== At1g61690 (At1g61690) in Arabidopsis thaliana [AT1G61690] ==

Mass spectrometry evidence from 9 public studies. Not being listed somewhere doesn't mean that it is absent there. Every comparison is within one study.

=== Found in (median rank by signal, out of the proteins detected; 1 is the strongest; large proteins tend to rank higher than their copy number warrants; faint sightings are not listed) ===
- seedling  #2000 of 5000 (3 studies, 1500 to 2600)
- cell suspension culture  #2400 of 4800 (1 study)
- whole plant  #4100 of 7500 (2 studies, 2900 to 5200)
- root  #4700 of 7800 (2 studies, 4100 to 5300)

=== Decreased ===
- 72 h white light vs 0 h (etiolated) [whole seedlings of Arabidopsis thaliana Col-0 grown 3 days in the dark]: 1.7× (n=3)
- nitrogen starvation vs control with nitrogen [Arabidopsis thaliana Col-0 plants]: 2.6× (n=4)
- nitrogen starvation vs control with nitrogen, in atg8 nine-gene mutant [Arabidopsis thaliana plants]: 2.7× (n=4)